== Xenopus laevis pdcd4.S Programmed cell death protein 4 ==

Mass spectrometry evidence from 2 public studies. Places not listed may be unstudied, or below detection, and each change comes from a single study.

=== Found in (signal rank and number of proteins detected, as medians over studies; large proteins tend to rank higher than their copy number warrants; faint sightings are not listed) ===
- oocytes | no. 970 of 5100 (1 study)

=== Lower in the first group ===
- dexamethasone (16 h) vs not induced, in Xenopus laevis A6-MCI kidney epithelial cells (inducible Multicilin): 1.6-fold (n=3)
- dexamethasone (24 h) vs not induced, in Xenopus laevis A6-MCI kidney epithelial cells (inducible Multicilin): 1.9-fold (n=3)

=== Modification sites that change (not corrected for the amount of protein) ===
- S65 phosphorylation (A0A1L8FDN6): Gwl depletion vs control antibody, at germinal vesicle breakdown, in progesterone-matured Xenopus laevis oocytes injected with HA-TRIM21 mRNA: 5.9-fold lower (n=5)
- S65 phosphorylation (A0A1L8FDN6): Gwl depletion vs control antibody, 4 h after germinal vesicle breakdown, in progesterone-matured Xenopus laevis oocytes injected with HA-TRIM21 mRNA: 9.1-fold lower (n=5)